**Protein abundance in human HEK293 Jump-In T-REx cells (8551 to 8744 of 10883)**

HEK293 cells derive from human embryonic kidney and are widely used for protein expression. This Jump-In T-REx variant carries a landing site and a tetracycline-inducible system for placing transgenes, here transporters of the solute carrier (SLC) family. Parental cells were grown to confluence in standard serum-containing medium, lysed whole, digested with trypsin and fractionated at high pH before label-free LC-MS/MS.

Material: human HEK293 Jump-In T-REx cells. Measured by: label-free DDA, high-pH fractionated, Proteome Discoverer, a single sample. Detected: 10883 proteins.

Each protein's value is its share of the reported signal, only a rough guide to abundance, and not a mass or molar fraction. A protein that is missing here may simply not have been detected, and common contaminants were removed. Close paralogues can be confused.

MBNL3 – Muscleblind-like protein 3 [Q9NUK0] | 1.7 ppm
TPRA1 – Transmembrane protein adipocyte-associated 1 [Q86W33] | 1.7 ppm
BCDIN3D – RNA 5'-monophosphate methyltransferase [Q7Z5W3] | 1.7 ppm
OGDHL – 2-oxoglutarate dehydrogenase-like, mitochondrial [Q9ULD0] | 1.7 ppm
FAM118A – Protein FAM118A [Q9NWS6] | 1.7 ppm
OPHN1 – Oligophrenin-1 [O60890] | 1.7 ppm
TPCN2 – Two pore channel protein 2 [Q8NHX9] | 1.7 ppm
PRDM6 – Putative histone-lysine N-methyltransferase PRDM6 [Q9NQX0] | 1.7 ppm
LCN2 – Neutrophil gelatinase-associated lipocalin [P80188] | 1.7 ppm
SNRNP35 – U11/U12 small nuclear ribonucleoprotein 35 kDa protein [Q16560] | 1.7 ppm
FAM221A – Protein FAM221A [A4D161] | 1.7 ppm
CPEB1 – Cytoplasmic polyadenylation element-binding protein 1 [Q9BZB8] | 1.7 ppm
KLHL21 – Kelch-like protein 21 [Q9UJP4] | 1.7 ppm
HOXB13 – Homeobox protein Hox-B13 [Q92826] | 1.7 ppm
TDRP – Testis development-related protein [Q86YL5] | 1.7 ppm
AHI1 – Jouberin [Q8N157] | 1.7 ppm
FAT4 – Protocadherin Fat 4 [Q6V0I7] | 1.7 ppm
AREL1 – Apoptosis-resistant E3 ubiquitin protein ligase 1 [O15033] | 1.7 ppm
STON1 – Stonin-1 [Q9Y6Q2] | 1.7 ppm
PDSS1 – All trans-polyprenyl-diphosphate synthase PDSS1 [Q5T2R2] | 1.7 ppm
DTD2 – D-aminoacyl-tRNA deacylase 2 [Q96FN9] | 1.7 ppm
ARSL – Arylsulfatase L [P51690] | 1.7 ppm
VCAM1 – Vascular cell adhesion protein 1 [P19320] | 1.7 ppm
PSMB10 – Proteasome subunit beta type-10 [P40306] | 1.7 ppm
KIAA0753 – Protein moonraker [Q2KHM9] | 1.7 ppm
TMPPE – Transmembrane protein with metallophosphoesterase domain [Q6ZT21] | 1.7 ppm
ANK1 – Ankyrin-1 [P16157] | 1.7 ppm
RADIL – Ras-associating and dilute domain-containing protein [Q96JH8] | 1.7 ppm
MTRES1 – Mitochondrial transcription rescue factor 1 [Q9P0P8] | 1.7 ppm
MAF1 – Repressor of RNA polymerase III transcription MAF1 homolog [Q9H063] | 1.7 ppm
OXLD1 – Oxidoreductase-like domain-containing protein 1 [Q5BKU9] | 1.7 ppm
TMEM106C – Transmembrane protein 106C [Q9BVX2] | 1.7 ppm
KCNK1 – Potassium channel subfamily K member 1 [O00180] | 1.7 ppm
ZNF607 – Zinc finger protein 607 [Q96SK3] | 1.7 ppm
HYAL2 – Hyaluronidase-2 [Q12891] | 1.7 ppm
FILIP1L – Filamin A-interacting protein 1-like [Q4L180] | 1.7 ppm
ANKH – Mineralization regulator ANKH [Q9HCJ1] | 1.7 ppm
SPIN4 – Spindlin-4 [Q56A73] | 1.7 ppm
FSD1L – FSD1-like protein [Q9BXM9] | 1.7 ppm
ITGB3BP – Centromere protein R [Q13352] | 1.7 ppm
SOX9 – Transcription factor SOX-9 [P48436] | 1.7 ppm
ODC1 – Ornithine decarboxylase [P11926] | 1.7 ppm
FBXL8 – F-box/LRR-repeat protein 8 [Q96CD0] | 1.7 ppm
ZNF286B – Putative zinc finger protein 286B [P0CG31] | 1.7 ppm
MX1 – Interferon-induced GTP-binding protein Mx1 [P20591] | 1.7 ppm
NFIL3 – Nuclear factor interleukin-3-regulated protein [Q16649] | 1.7 ppm
PDE4A – 3',5'-cyclic-AMP phosphodiesterase 4A [P27815] | 1.7 ppm
CENATAC – Centrosomal AT-AC splicing factor [Q86UT8] | 1.6 ppm
SLC25A18 – Mitochondrial glutamate carrier 2 [Q9H1K4] | 1.6 ppm
NPC1L1 – NPC1-like intracellular cholesterol transporter 1 [Q9UHC9] | 1.6 ppm
OTUD1 – OTU domain-containing protein 1 [Q5VV17] | 1.6 ppm
ZNF212 – Zinc finger protein 212 [Q9UDV6] | 1.6 ppm
DEAF1 – Deformed epidermal autoregulatory factor 1 homolog [O75398] | 1.6 ppm
HELQ – Helicase POLQ-like [Q8TDG4] | 1.6 ppm
SEPTIN5 – Septin-5 [Q99719] | 1.6 ppm
SULT2A1 – Sulfotransferase 2A1 [Q06520] | 1.6 ppm
KLHDC10 – Kelch domain-containing protein 10 [Q6PID8] | 1.6 ppm
FANCM – Fanconi anemia group M protein [Q8IYD8] | 1.6 ppm
ZYG11A – Protein zyg-11 homolog A [Q6WRX3] | 1.6 ppm
CRY2 – Cryptochrome-2 [Q49AN0] | 1.6 ppm
OSER1 – Oxidative stress-responsive serine-rich protein 1 [Q9NX31] | 1.6 ppm
DHRSX – Polyprenol dehydrogenase [Q8N5I4] | 1.6 ppm
FOXF2 – Forkhead box protein F2 [Q12947] | 1.6 ppm
ANKRD13B – Ankyrin repeat domain-containing protein 13B [Q86YJ7] | 1.6 ppm
CKLF – Chemokine-like factor [Q9UBR5] | 1.6 ppm
FRMPD4 – FERM and PDZ domain-containing protein 4 [Q14CM0] | 1.6 ppm
TMEM186 – Transmembrane protein 186 [Q96B77] | 1.6 ppm
PEX26 – Peroxisome assembly protein 26 [Q7Z412] | 1.6 ppm
NDUFV3 – NADH dehydrogenase [ubiquinone] flavoprotein 3, mitochondrial [P56181] | 1.6 ppm
DTX3 – Probable E3 ubiquitin-protein ligase DTX3 [Q8N9I9] | 1.6 ppm
COL2A1 – Collagen alpha-1(II) chain [P02458] | 1.6 ppm
EGFL7 – Epidermal growth factor-like protein 7 [Q9UHF1] | 1.6 ppm
TUBA8 – Tubulin alpha-8 chain [Q9NY65] | 1.6 ppm
CHST10 – Carbohydrate sulfotransferase 10 [O43529] | 1.6 ppm
GBP4 – Guanylate-binding protein 4 [Q96PP9] | 1.6 ppm
USP45 – Ubiquitin carboxyl-terminal hydrolase 45 [Q70EL2] | 1.6 ppm
ATG4D – Cysteine protease ATG4D [Q86TL0] | 1.6 ppm
MATN2 – Matrilin-2 [O00339] | 1.6 ppm
RFXANK – DNA-binding protein RFXANK [O14593] | 1.6 ppm
DGCR2 – Integral membrane protein DGCR2/IDD [P98153] | 1.6 ppm
ZNF620 – Zinc finger protein 620 [Q6ZNG0] | 1.6 ppm
HNF1B – Hepatocyte nuclear factor 1-beta [P35680] | 1.6 ppm
PDZK1 – Na(+)/H(+) exchange regulatory cofactor NHE-RF3 [Q5T2W1] | 1.6 ppm
KLHL24 – Kelch-like protein 24 [Q6TFL4] | 1.6 ppm
ACP5 – Tartrate-resistant acid phosphatase type 5 [P13686] | 1.6 ppm
TCF4 – Transcription factor 4 [P15884] | 1.6 ppm
IDUA – Alpha-L-iduronidase [P35475] | 1.6 ppm
MT-CO3 – Cytochrome c oxidase subunit 3 [P00414] | 1.6 ppm
FASTK – Fas-activated serine/threonine kinase [Q14296] | 1.6 ppm
GDPD3 – Lysophospholipase D GDPD3 [Q7L5L3] | 1.6 ppm
KIF24 – Kinesin-like protein KIF24 [Q5T7B8] | 1.6 ppm
RNF170 – E3 ubiquitin-protein ligase RNF170 [Q96K19] | 1.6 ppm
SP6 – Transcription factor Sp6 [Q3SY56] | 1.6 ppm
FOXA2 – Hepatocyte nuclear factor 3-beta [Q9Y261] | 1.6 ppm
TBC1D12 – TBC1 domain family member 12 [O60347] | 1.6 ppm
ZNF513 – Zinc finger protein 513 [Q8N8E2] | 1.6 ppm
FOXO1 – Forkhead box protein O1 [Q12778] | 1.6 ppm
RBBP8 – DNA endonuclease RBBP8 [Q99708] | 1.6 ppm
RGS7 – Regulator of G-protein signaling 7 [P49802] | 1.6 ppm
DUSP16 – Dual specificity protein phosphatase 16 [Q9BY84] | 1.6 ppm
GSTM2 – Glutathione S-transferase Mu 2 [P28161] | 1.6 ppm
BORCS8 – BLOC-1-related complex subunit 8 [Q96FH0] | 1.6 ppm
RNF128 – E3 ubiquitin-protein ligase RNF128 [Q8TEB7] | 1.6 ppm
TRIM62 – E3 ubiquitin-protein ligase TRIM62 [Q9BVG3] | 1.6 ppm
CPEB2 – Cytoplasmic polyadenylation element-binding protein 2 [Q7Z5Q1] | 1.6 ppm
GPX2 – Glutathione peroxidase 2 [P18283] | 1.6 ppm
AP4S1 – AP-4 complex subunit sigma-1 [Q9Y587] | 1.6 ppm
ORMDL3 – ORM1-like protein 3 [Q8N138] | 1.6 ppm
TASP1 – Threonine aspartase 1 [Q9H6P5] | 1.6 ppm
MAML2 – Mastermind-like protein 2 [Q8IZL2] | 1.6 ppm
AMD1 – S-adenosylmethionine decarboxylase proenzyme [P17707] | 1.6 ppm
PLEKHG1 – Pleckstrin homology domain-containing family G member 1 [Q9ULL1] | 1.6 ppm
SORCS1 – VPS10 domain-containing receptor SorCS1 [Q8WY21] | 1.6 ppm
FZD7 – Frizzled-7 [O75084] | 1.6 ppm
PLPP2 – Phospholipid phosphatase 2 [O43688] | 1.6 ppm
KIF3C – Kinesin-like protein KIF3C [O14782] | 1.6 ppm
MITD1 – MIT domain-containing protein 1 [Q8WV92] | 1.6 ppm
MGAT4B – Alpha-1,3-mannosyl-glycoprotein 4-beta-N-acetylglucosaminyltransferase B [Q9UQ53] | 1.6 ppm
DALRD3 – DALR anticodon-binding domain-containing protein 3 [Q5D0E6] | 1.6 ppm
STS – Steryl-sulfatase [P08842] | 1.6 ppm
M1AP – Meiosis 1 arrest protein [Q8TC57] | 1.6 ppm
LACC1 – Purine nucleoside phosphorylase LACC1 [Q8IV20] | 1.6 ppm
KLK5 – Kallikrein-5 [Q9Y337] | 1.6 ppm
DCLRE1B – 5' exonuclease Apollo [Q9H816] | 1.6 ppm
BRMS1 – Breast cancer metastasis-suppressor 1 [Q9HCU9] | 1.6 ppm
PABIR1 – PPP2R1A-PPP2R2A-interacting phosphatase regulator 1 [Q96E09] | 1.6 ppm
KIZ – Centrosomal protein kizuna [Q2M2Z5] | 1.6 ppm
ST3GAL5 – Lactosylceramide alpha-2,3-sialyltransferase [Q9UNP4] | 1.6 ppm
IRF9 – Interferon regulatory factor 9 [Q00978] | 1.6 ppm
SLC43A3 – Equilibrative nucleobase transporter 1 [Q8NBI5] | 1.6 ppm
IRAK2 – Interleukin-1 receptor-associated kinase-like 2 [O43187] | 1.6 ppm
PTPRU – Receptor-type tyrosine-protein phosphatase U [Q92729] | 1.6 ppm
CCNQ – Cyclin-Q [Q8N1B3] | 1.5 ppm
ARHGAP31 – Rho GTPase-activating protein 31 [Q2M1Z3] | 1.5 ppm
SNAP91 – Clathrin coat assembly protein AP180 [O60641] | 1.5 ppm
PALB2 – Partner and localizer of BRCA2 [Q86YC2] | 1.5 ppm
SLC25A36 – Solute carrier family 25 member 36 [Q96CQ1] | 1.5 ppm
GJC1 – Gap junction gamma-1 protein [P36383] | 1.5 ppm
RGS19 – Regulator of G-protein signaling 19 [P49795] | 1.5 ppm
TMEM68 – DGAT1/2-independent enzyme synthesizing storage lipids [Q96MH6] | 1.5 ppm
RAB39B – Ras-related protein Rab-39B [Q96DA2] | 1.5 ppm
VCPKMT – Protein N-lysine methyltransferase METTL21D [Q9H867] | 1.5 ppm
MYNN – Myoneurin [Q9NPC7] | 1.5 ppm
ZC3H10 – Zinc finger CCCH domain-containing protein 10 [Q96K80] | 1.5 ppm
YBX2 – Y-box-binding protein 2 [Q9Y2T7] | 1.5 ppm
CLCN6 – H(+)/Cl(-) exchange transporter 6 [P51797] | 1.5 ppm
ATPSCKMT – ATP synthase subunit C lysine N-methyltransferase [Q6P4H8] | 1.5 ppm
MAN2C1 – Alpha-mannosidase 2C1 [Q9NTJ4] | 1.5 ppm
ERFE – Erythroferrone [Q4G0M1] | 1.5 ppm
BORCS7 – BLOC-1-related complex subunit 7 [Q96B45] | 1.5 ppm
HGSNAT – Heparan-alpha-glucosaminide N-acetyltransferase [Q68CP4] | 1.5 ppm
CDC26 – Anaphase-promoting complex subunit CDC26 [Q8NHZ8] | 1.5 ppm
HAAO – 3-hydroxyanthranilate 3,4-dioxygenase [P46952] | 1.5 ppm
NUDT14 – Uridine diphosphate glucose pyrophosphatase NUDT14 [O95848] | 1.5 ppm
RITA1 – RBPJ-interacting and tubulin-associated protein 1 [Q96K30] | 1.5 ppm
ARHGEF3 – Rho guanine nucleotide exchange factor 3 [Q9NR81] | 1.5 ppm
AGBL1 – Cytosolic carboxypeptidase 4 [Q96MI9] | 1.5 ppm
BCAS4 – Breast carcinoma-amplified sequence 4 [Q8TDM0] | 1.5 ppm
TMEM260 – Protein O-mannosyl-transferase TMEM260 [Q9NX78] | 1.5 ppm
ZNF205 – Transcriptional repressor RHIT [O95201] | 1.5 ppm
ARHGEF38 – Rho guanine nucleotide exchange factor 38 [Q9NXL2] | 1.5 ppm
TMC6 – Transmembrane channel-like protein 6 [Q7Z403] | 1.5 ppm
UQCC4 – Ubiquinol-cytochrome c reductase complex assembly factor 4 [Q4G0I0] | 1.5 ppm
PAPLN – Papilin [O95428] | 1.5 ppm
BCL7B – B-cell CLL/lymphoma 7 protein family member B [Q9BQE9] | 1.5 ppm
PYGO2 – Pygopus homolog 2 [Q9BRQ0] | 1.5 ppm
GANC – Neutral alpha-glucosidase C [Q8TET4] | 1.5 ppm
LIN37 – Protein lin-37 homolog [Q96GY3] | 1.5 ppm
PRDM16 – Histone-lysine N-methyltransferase PRDM16 [Q9HAZ2] | 1.5 ppm
KIAA1328 – Protein hinderin [Q86T90] | 1.5 ppm
UFSP1 – Ufm1-specific protease 1 [Q6NVU6] | 1.5 ppm
RIPOR2 – Rho family-interacting cell polarization regulator 2 [Q9Y4F9] | 1.5 ppm
HBP1 – HMG box-containing protein 1 [O60381] | 1.5 ppm
ZNF536 – Zinc finger protein 536 [O15090] | 1.5 ppm
ZNF667 – Zinc finger protein 667 [Q5HYK9] | 1.5 ppm
FAM171A2 – Protein FAM171A2 [A8MVW0] | 1.5 ppm
ENDOV – Endonuclease V [Q8N8Q3] | 1.5 ppm
HNF4A – Hepatocyte nuclear factor 4-alpha [P41235] | 1.5 ppm
FOXO4 – Forkhead box protein O4 [P98177] | 1.5 ppm
PPP1R15A – Protein phosphatase 1 regulatory subunit 15A [O75807] | 1.5 ppm
CRY1 – Cryptochrome-1 [Q16526] | 1.5 ppm
UBB – Polyubiquitin-B [P0CG47] | 1.5 ppm
SYBU – Syntabulin [Q9NX95] | 1.5 ppm
AZI2 – 5-azacytidine-induced protein 2 [Q9H6S1] | 1.5 ppm
NEDD9 – Enhancer of filamentation 1 [Q14511] | 1.5 ppm
GPC6 – Glypican-6 [Q9Y625] | 1.5 ppm
ZFYVE28 – Lateral signaling target protein 2 homolog [Q9HCC9] | 1.5 ppm
CYTH3 – Cytohesin-3 [O43739] | 1.5 ppm
C2orf42 – Uncharacterized protein C2orf42 [Q9NWW7] | 1.5 ppm
CRACR2A – EF-hand calcium-binding domain-containing protein 4B [Q9BSW2] | 1.5 ppm
PPP1R16A – Protein phosphatase 1 regulatory subunit 16A [Q96I34] | 1.5 ppm
ZC3H11B – Zinc finger CCCH domain-containing protein 11B [A0A1B0GTU1] | 1.5 ppm
IPP – Actin-binding protein IPP [Q9Y573] | 1.5 ppm
SHISA4 – Protein shisa-4 [Q96DD7] | 1.5 ppm